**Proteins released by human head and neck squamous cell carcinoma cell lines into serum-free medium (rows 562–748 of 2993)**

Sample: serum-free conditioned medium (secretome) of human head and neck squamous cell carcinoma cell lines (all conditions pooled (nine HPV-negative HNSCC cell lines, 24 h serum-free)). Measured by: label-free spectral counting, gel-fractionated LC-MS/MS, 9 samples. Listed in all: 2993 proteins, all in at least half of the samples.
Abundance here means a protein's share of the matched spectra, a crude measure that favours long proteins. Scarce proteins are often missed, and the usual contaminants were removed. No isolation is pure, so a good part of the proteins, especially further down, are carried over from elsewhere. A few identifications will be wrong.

Protein S100-A2 (S100A2) [P29034]: 0.039%; Collagen alpha-1(XVII) chain (COL17A1) [Q9UMD9]: 0.039%, usual location: cell junction and hemidesmosome; Actin-related protein 2/3 complex subunit 2 (ARPC2) [O15144]: 0.039%, usual location: cytoplasm and cytoskeleton; Legumain (LGMN) [Q99538]: 0.039%, usual location: lysosome; Nidogen-1 (NID1) [P14543]: 0.039%, seen in 8 of 9, usual location: secreted and extracellular space; Heterogeneous nuclear ribonucleoprotein U-like protein 1 (HNRNPUL1) [Q9BUJ2]: 0.039%, usual location: nucleus; Sorbitol dehydrogenase (SORD) [Q00796]: 0.039%, usual location: mitochondrion and cell projection; Serine protease 23 (PRSS23) [O95084]: 0.039%, usual location: secreted; Cold shock domain-containing protein E1 (CSDE1) [O75534]: 0.039%, usual location: cytoplasm and stress granule; Heterogeneous nuclear ribonucleoprotein D-like (HNRNPDL) [O14979]: 0.039%, usual location: nucleus and cytoplasm; Isoleucine--tRNA ligase, mitochondrial (IARS2) [Q9NSE4]: 0.038%, usual location: mitochondrion; SUMO-conjugating enzyme UBC9 (UBE2I) [P63279]: 0.038%, usual location: nucleus and cytoplasm; Glyoxalase domain-containing protein 4 (GLOD4) [Q9HC38]: 0.038%, usual location: mitochondrion; Lysosomal alpha-mannosidase (MAN2B1) [O00754]: 0.038%, usual location: lysosome; Stathmin (STMN1) [P16949]: 0.038%, usual location: cytoplasm and cytoskeleton; Actin-related protein 2 (ACTR2) [P61160]: 0.038%, usual location: cytoplasm and cytoskeleton; Structural maintenance of chromosomes protein 1A (SMC1A) [Q14683]: 0.038%, usual location: nucleus and chromosome; Heterogeneous nuclear ribonucleoprotein R (HNRNPR) [O43390]: 0.038%, usual location: nucleus and microsome; Peptidyl-glycine alpha-amidating monooxygenase (PAM) [P19021]: 0.038%, usual location: cytoplasmic vesicle and secretory vesicle membrane; Rho-associated protein kinase 2 (ROCK2) [O75116]: 0.038%, usual location: cytoplasm and cell membrane; Aminoacyl tRNA synthase complex-interacting multifunctional protein 1 (AIMP1) [Q12904]: 0.038%, usual location: nucleus and cytoplasm; Mesencephalic astrocyte-derived neurotrophic factor (MANF) [P55145]: 0.038%, usual location: secreted and endoplasmic reticulum; Interleukin enhancer-binding factor 2 (ILF2) [Q12905]: 0.038%, usual location: nucleus and nucleolus; Hypoxanthine-guanine phosphoribosyltransferase (HPRT1) [P00492]: 0.038%, usual location: cytoplasm.
Cystatin-B (CSTB) [P04080]: 0.038%, usual location: cytoplasm and nucleus; Protein CDV3 homolog (CDV3) [Q9UKY7]: 0.038%, usual location: cytoplasm; Aldo-keto reductase family 1 member C2 (AKR1C2) [P52895]: 0.038%, usual location: cytoplasm and cytosol; Kallikrein-6 (KLK6) [Q92876]: 0.038%, usual location: secreted and nucleus; RuvB-like 1 (RUVBL1) [Q9Y265]: 0.037%, usual location: nucleus and nucleoplasm; DNA replication licensing factor MCM4 (MCM4/MCM8) [P33991]: 0.037%, usual location: nucleus and chromosome; Growth factor receptor-bound protein 2 (GRB2) [P62993]: 0.037%, usual location: nucleus and cytoplasm; Small ribosomal subunit protein eS19 (RPS19) [P39019]: 0.037%, usual location: cytoplasm and nucleus; Prostaglandin E synthase 3 (PTGES3) [Q15185]: 0.037%, usual location: cytoplasm; Sulfhydryl oxidase 2 (QSOX2) [Q6ZRP7]: 0.037%, usual location: membrane and secreted; Macrophage migration inhibitory factor (MIF) [P14174]: 0.037%, usual location: secreted and cytoplasm; Splicing factor U2AF 65 kDa subunit (U2AF2) [P26368]: 0.037%, usual location: nucleus; Coatomer subunit beta (COPB1) [P53618]: 0.037%, usual location: cytoplasm and Golgi; Kynureninase (KYNU) [Q16719]: 0.037%, usual location: cytoplasm and cytosol; Glutaredoxin-3 (GLRX3) [O76003]: 0.037%, usual location: cytoplasm and cytosol; Calumenin (CALU) [O43852]: 0.037%, usual location: endoplasmic reticulum and Golgi; Transportin-1 (TNPO1) [Q92973]: 0.037%, usual location: cytoplasm and nucleus; ATP-dependent RNA helicase DDX1 (DDX1) [Q92499]: 0.037%, usual location: nucleus and cytoplasm; Caveolae-associated protein 1 (CAVIN1) [Q6NZI2]: 0.036%, usual location: membrane and caveola; Ubiquitin-conjugating enzyme E2 L3 (UBE2L3) [P68036]: 0.036%, usual location: nucleus and cytoplasm; Serrate RNA effector molecule homolog (SRRT) [Q9BXP5]: 0.036%, usual location: nucleus and nucleoplasm; N-acetylgalactosaminyltransferase 7 (GALNT7) [Q86SF2]: 0.036%, usual location: Golgi; S-formylglutathione hydrolase (ESD) [P10768]: 0.036%, usual location: cytoplasm and cytoplasmic vesicle; Mitogen-activated protein kinase 1 (MAPK1) [P28482]: 0.036%, usual location: cytoplasm and cytoskeleton.
Acetyl-CoA acetyltransferase, cytosolic (ACAT2) [Q9BWD1]: 0.036%, usual location: cytoplasm and cytosol; Transcription elongation regulator 1 (TCERG1/TCERG1L) [O14776]: 0.036%, usual location: nucleus; Eukaryotic translation initiation factor 3 subunit I (EIF3I) [Q13347]: 0.036%, usual location: cytoplasm; Dynactin subunit 1 (DCTN1) [Q14203]: 0.036%, usual location: cytoplasm and cytoskeleton; UMP-CMP kinase (CMPK1) [P30085]: 0.036%, usual location: nucleus and cytoplasm; DnaJ homolog subfamily B member 1 (DNAJB1) [P25685]: 0.035%, usual location: cytoplasm and nucleus; Host cell factor 1 (HCFC1) [P51610]: 0.035%, usual location: cytoplasm and nucleus; Integrin alpha-6 (ITGA6) [P23229]: 0.035%, usual location: cell membrane; Tumor-associated calcium signal transducer 2 (TACSTD2) [P09758]: 0.035%, usual location: membrane; Plasma alpha-L-fucosidase (FUCA2) [Q9BTY2]: 0.035%, usual location: secreted; Eukaryotic translation initiation factor 6 (EIF6) [P56537]: 0.035%, usual location: cytoplasm and nucleus; Tight junction protein 2 (TJP2) [Q9UDY2]: 0.035%, usual location: cell junction and adherens junction; Coatomer subunit gamma-1 (COPG1) [Q9Y678]: 0.035%, usual location: cytoplasm and Golgi; Pre-mRNA-processing factor 19 (PRPF19) [Q9UMS4]: 0.035%, usual location: nucleus and nucleoplasm; Acetyl-CoA carboxylase 1 (ACACA/ACACB) [Q13085]: 0.034%, usual location: cytoplasm and cytosol; Adenylate kinase isoenzyme 1 (AK1/AK5) [P00568]: 0.034%, usual location: cytoplasm; Adenylate kinase 2, mitochondrial (AK2) [P54819]: 0.034%, usual location: mitochondrion; Splicing factor 1 (SF1) [Q15637]: 0.034%, usual location: nucleus; Procathepsin L (CTSL/CTSL3P) [P07711]: 0.034%, usual location: lysosome and apical cell membrane; CYFIP-related Rac1 interactor B (CYRIB/CYRIA) [Q9NUQ9]: 0.034%, usual location: membrane and mitochondrion; Thioredoxin domain-containing protein 5 (TXNDC5) [Q8NBS9]: 0.034%, usual location: endoplasmic reticulum; CCN family member 1 (CCN1) [O00622]: 0.034%, usual location: secreted; Protein Niban 2 (NIBAN2) [Q96TA1]: 0.034%, usual location: cytoplasm and cytosol; Leucine-rich PPR motif-containing protein, mitochondrial (LRPPRC/PNPLA8) [P42704]: 0.034%, usual location: mitochondrion and nucleus.
Sodium/potassium-transporting ATPase subunit alpha-1 (ATP1A1/ATP4A/ATP12A) [P05023]: 0.034%, usual location: cell membrane and basolateral cell membrane; Septin-7 (SEPTIN7/SEPTIN14) [Q16181]: 0.034%, usual location: cytoplasm and chromosome; Afamin (AFM) [P43652]: 0.034%, usual location: secreted; Galectin-3 (LGALS3) [P17931]: 0.034%, usual location: cytoplasm and nucleus; Coronin-1C (CORO1C/CORO6) [Q9ULV4]: 0.034%, usual location: cell membrane and cell projection; Small nuclear ribonucleoprotein-associated proteins B and B' (SNRPB/SNRPN) [P14678]: 0.034%, usual location: cytoplasm and cytosol; Activated RNA polymerase II transcriptional coactivator p15 (SUB1) [P53999]: 0.034%, usual location: nucleus; Peptidyl-prolyl cis-trans isomerase FKBP1A (FKBP1A) [P62942]: 0.033%, usual location: cytoplasm and cytosol; Complement component 1 Q subcomponent-binding protein, mitochondrial (C1QBP) [Q07021]: 0.033%, usual location: mitochondrion and nucleus; Adapter molecule crk (CRK) [P46108]: 0.033%, usual location: cytoplasm and cell membrane; Testin (TES) [Q9UGI8]: 0.033%, usual location: cytoplasm and cell junction; CD9 antigen (CD9) [P21926]: 0.033%, usual location: cell membrane and membrane; Thioredoxin domain-containing protein 17 (TXNDC17) [Q9BRA2]: 0.033%, usual location: cytoplasm; Y-box-binding protein 3 (YBX3/YBX2) [P16989]: 0.033%, usual location: cytoplasm and nucleus; Structural maintenance of chromosomes protein 3 (SMC3) [Q9UQE7]: 0.033%, usual location: nucleus and chromosome; Ganglioside GM2 activator (GM2A) [P17900]: 0.033%, usual location: lysosome; Tubulin-specific chaperone A (TBCA) [O75347]: 0.033%, usual location: cytoplasm and cytoskeleton; General vesicular transport factor p115 (USO1/DENND4C) [O60763]: 0.033%, usual location: cytoplasm and cytosol; Protein SGT1 homolog (SUGT1) [Q9Y2Z0]: 0.033%, usual location: cytoplasm and nucleus; Tropomyosin alpha-1 chain (TPM1) [P09493]: 0.033%, seen in 8 of 9, usual location: cytoplasm and cytoskeleton; Leucine--tRNA ligase, cytoplasmic (LARS1) [Q9P2J5]: 0.033%, usual location: cytoplasm; Collagen alpha-1(IV) chain (COL4A1) [P02462]: 0.033%, usual location: secreted and extracellular space; Septin-2 (SEPTIN2) [Q15019]: 0.033%, usual location: cytoplasm and cytoskeleton; Small ribosomal subunit protein eS1 (RPS3A) [P61247]: 0.033%, usual location: cytoplasm and nucleus.
Eukaryotic translation initiation factor 3 subunit J (EIF3J) [O75822]: 0.033%, usual location: cytoplasm; Serine/threonine-protein phosphatase 2A catalytic subunit alpha isoform (PPP2CA) [P67775]: 0.033%, usual location: cytoplasm and nucleus; Carbonic anhydrase 2 (CA2) [P00918]: 0.033%, usual location: cytoplasm and cell membrane; Macrophage-capping protein (CAPG) [P40121]: 0.033%, usual location: nucleus and cytoplasm; ERO1-like protein alpha (ERO1A/ERO1B) [Q96HE7]: 0.033%, usual location: endoplasmic reticulum and Golgi; Protein mago nashi homolog 2 (MAGOHB) [Q96A72]: 0.032%, usual location: nucleus; Catechol O-methyltransferase (COMT) [P21964]: 0.032%, usual location: cytoplasm and cell membrane; Lamina-associated polypeptide 2, isoforms beta/gamma (TMPO) [P42167]: 0.032%, usual location: nucleus and cytoplasm; Serine/threonine-protein phosphatase 5 (PPP5C) [P53041]: 0.032%, usual location: nucleus and cytoplasm; Protein transport protein Sec23B (SEC23B) [Q15437]: 0.032%, usual location: cytoplasmic vesicle and copii-coated vesicle membrane; Cadherin-2 (CDH2) [P19022]: 0.032%, usual location: cell membrane and sarcolemma; Calpain-2 catalytic subunit (CAPN2) [P17655]: 0.032%, usual location: cytoplasm and cell membrane; Small ribosomal subunit protein eS21 (RPS21) [P63220]: 0.032%, usual location: cytoplasm and cytosol; Protein S100-A10 (S100A10) [P60903]: 0.032%; Enhancer of rudimentary homolog (ERH) [P84090]: 0.032%, usual location: nucleus; Transcription elongation factor A protein 1 (TCEA1/TCEA2) [P23193]: 0.032%, usual location: nucleus; Transcription factor BTF3 (BTF3) [P20290]: 0.032%, usual location: cytoplasm and nucleus; Renin receptor (ATP6AP2) [O75787]: 0.032%, usual location: endoplasmic reticulum and lysosome; RNA-binding protein 12 (RBM12) [Q9NTZ6]: 0.032%, usual location: nucleus; Leukocyte elastase inhibitor (SERPINB1) [P30740]: 0.031%, usual location: secreted and cytoplasm; SUMO-activating enzyme subunit 1 (SAE1) [Q9UBE0]: 0.031%, usual location: nucleus; Ubiquitin-conjugating enzyme E2 N (UBE2N) [P61088]: 0.031%, usual location: nucleus and cytoplasm; Eukaryotic translation initiation factor 2 subunit 2 (EIF2S2) [P20042]: 0.031%, usual location: cytoplasm and cytosol; 4-trimethylaminobutyraldehyde dehydrogenase (ALDH9A1) [P49189]: 0.031%, usual location: cytoplasm and cytosol.
Peptidyl-prolyl cis-trans isomerase F, mitochondrial (PPIF) [P30405]: 0.031%, usual location: mitochondrion; Twinfilin-1 (TWF1) [Q12792]: 0.031%, usual location: cytoplasm and cytoskeleton; Cytosolic acyl coenzyme A thioester hydrolase (ACOT7/ACOT7L) [O00154]: 0.031%, usual location: cytoplasm and cytosol; Elongin-B (ELOB) [Q15370]: 0.031%, usual location: nucleus; UTP--glucose-1-phosphate uridylyltransferase (UGP2) [Q16851]: 0.031%, usual location: cytoplasm; RNA-binding protein 8A (RBM8A) [Q9Y5S9]: 0.031%, usual location: nucleus and cytoplasm; Tubulin--tyrosine ligase-like protein 12 (TTLL12) [Q14166]: 0.031%, usual location: cytoplasm and midbody; Keratin, type I cytoskeletal 19 (KRT19) [P08727]: 0.031%, seen in 6 of 9; Farnesyl pyrophosphate synthase (FDPS) [P14324]: 0.031%, usual location: cytoplasm; Matrix-remodeling-associated protein 5 (MXRA5) [Q9NR99]: 0.031%, seen in 8 of 9, usual location: secreted; dCTP pyrophosphatase 1 (DCTPP1) [Q9H773]: 0.031%, usual location: mitochondrion and nucleus; S-methyl-5'-thioadenosine phosphorylase (MTAP) [Q13126]: 0.031%, usual location: cytoplasm and nucleus; Peroxiredoxin-4 (PRDX4) [Q13162]: 0.031%, usual location: cytoplasm and endoplasmic reticulum; Exostosin-1 (EXT1/EXTL1) [Q16394]: 0.03%, usual location: Golgi and endoplasmic reticulum; Four and a half LIM domains protein 2 (FHL2) [Q14192]: 0.03%, usual location: cytoplasm and nucleus; Treacle protein (TCOF1) [Q13428]: 0.03%, usual location: nucleus and nucleolus; Neural cell adhesion molecule L1 (L1CAM) [P32004]: 0.03%, seen in 8 of 9, usual location: cell membrane and cell projection; Eukaryotic translation initiation factor 5 (EIF5) [P55010]: 0.03%, usual location: cytoplasm; 26S proteasome non-ATPase regulatory subunit 11 (PSMD11) [O00231]: 0.03%, usual location: nucleus and cytoplasm; Palmitoyl-protein thioesterase 1 (PPT1) [P50897]: 0.03%, usual location: lysosome and secreted; DnaJ homolog subfamily C member 3 (DNAJC3) [Q13217]: 0.03%, usual location: endoplasmic reticulum; Ubiquitin-like modifier-activating enzyme 6 (UBA6) [A0AVT1]: 0.03%; Insulin-like growth factor-binding protein 4 (IGFBP4) [P22692]: 0.03%, usual location: secreted; Splicing factor 3A subunit 3 (SF3A3) [Q12874]: 0.03%, usual location: nucleus.
Omega-amidase NIT2 (NIT2) [Q9NQR4]: 0.03%, usual location: cytoplasm; Adenosine kinase (ADK) [P55263]: 0.03%, usual location: nucleus and cytoplasm; Importin subunit alpha-1 (KPNA2) [P52292]: 0.03%, usual location: cytoplasm and nucleus; Olfactomedin-like protein 2A (OLFML2A) [Q68BL7]: 0.03%, usual location: secreted; Cytoplasmic FMR1-interacting protein 1 (CYFIP1/CYFIP2) [Q7L576]: 0.03%, usual location: cytoplasm and perinuclear region; FACT complex subunit SSRP1 (SSRP1) [Q08945]: 0.03%, usual location: nucleus and nucleolus; NAD(P)H dehydrogenase [quinone] 1 (NQO1) [P15559]: 0.029%, usual location: cytoplasm and cytosol; Aspartate--tRNA ligase, cytoplasmic (DARS1) [P14868]: 0.029%, usual location: cytoplasm and cytosol; Nuclear transport factor 2 (NUTF2) [P61970]: 0.029%, usual location: cytoplasm and cytosol; U1 small nuclear ribonucleoprotein 70 kDa (SNRNP70) [P08621]: 0.029%, usual location: nucleus and nucleoplasm; Cysteine and glycine-rich protein 1 (CSRP1) [P21291]: 0.029%, usual location: nucleus; Serine/threonine-protein phosphatase PP1-alpha catalytic subunit (PPP1CA) [P62136]: 0.029%, usual location: cytoplasm and nucleus; RNA transcription, translation and transport factor protein (RTRAF) [Q9Y224]: 0.029%, usual location: nucleus and cytoplasm; Histone H2B type 1-M (H2BC14/H2BC13/H2BC15/…) [Q99879]: 0.029%, usual location: nucleus and chromosome; 26S proteasome non-ATPase regulatory subunit 5 (PSMD5) [Q16401]: 0.029%, seen in 8 of 9; RNA-binding protein RO60 (RO60) [P10155]: 0.029%, usual location: cytoplasm; Calpain small subunit 1 (CAPNS1) [P04632]: 0.029%, usual location: cytoplasm and cell membrane; Myosin regulatory light chain 12A (MYL12A/MYL12B) [P19105]: 0.029%; Protocadherin-1 (PCDH1) [Q08174]: 0.029%, usual location: cell junction and cell membrane; Clustered mitochondria protein homolog (CLUH) [O75153]: 0.029%, usual location: cytoplasm and cytoplasmic granule; Insulin-like growth factor-binding protein 2 (IGFBP2) [P18065]: 0.029%, usual location: secreted; Ubiquitin-conjugating enzyme E2 variant 1 (UBE2V1) [Q13404]: 0.029%, usual location: nucleus; Xaa-Pro dipeptidase (PEPD) [P12955]: 0.029%; CCHC-type zinc finger nucleic acid binding protein (CNBP) [P62633]: 0.029%, usual location: nucleus and cytoplasm.
Transforming protein RhoA (RHOA) [P61586]: 0.029%, usual location: cell membrane and cytoplasm; Proteasome subunit beta type-6 (PSMB6) [P28072]: 0.029%, usual location: cytoplasm and nucleus; COP9 signalosome complex subunit 4 (COPS4) [Q9BT78]: 0.029%, usual location: cytoplasm and nucleus; Structural maintenance of chromosomes protein 4 (SMC4) [Q9NTJ3]: 0.029%, usual location: nucleus and cytoplasm; N-alpha-acetyltransferase 15, NatA auxiliary subunit (NAA15/NAA16) [Q9BXJ9]: 0.029%, usual location: cytoplasm and nucleus; Cytosol aminopeptidase (LAP3) [P28838]: 0.029%, usual location: cytoplasm; Aspartyl aminopeptidase (DNPEP) [Q9ULA0]: 0.029%, usual location: cytoplasm; Growth/differentiation factor 15 (GDF15) [Q99988]: 0.029%, usual location: secreted; Protein transport protein Sec24C (SEC24C) [P53992]: 0.029%, usual location: cytoplasmic vesicle and copii-coated vesicle membrane; Polyadenylate-binding protein 4 (PABPC4/PABPC4L) [Q13310]: 0.028%, usual location: cytoplasm; Major prion protein (PRNP) [P04156]: 0.028%, usual location: cell membrane and Golgi; Clathrin light chain B (CLTB) [P09497]: 0.028%, usual location: cytoplasmic vesicle membrane and membrane; 26S proteasome regulatory subunit 7 (PSMC2) [P35998]: 0.028%, usual location: cytoplasm; Small nuclear ribonucleoprotein Sm D2 (SNRPD2) [P62316]: 0.028%, usual location: cytoplasm and cytosol; Endoplasmic reticulum aminopeptidase 2 (ERAP2) [Q6P179]: 0.028%, seen in 8 of 9, usual location: endoplasmic reticulum; Protein phosphatase 1G (PPM1G) [O15355]: 0.028%, usual location: cytoplasm and membrane; Glucosamine-6-phosphate deaminase 1 (GNPDA1) [P46926]: 0.028%, usual location: cytoplasm; Neogenin (NEO1) [Q92859]: 0.028%, usual location: cell membrane; Phosphatidylinositol transfer protein beta isoform (PITPNB) [P48739]: 0.028%, usual location: Golgi and endoplasmic reticulum.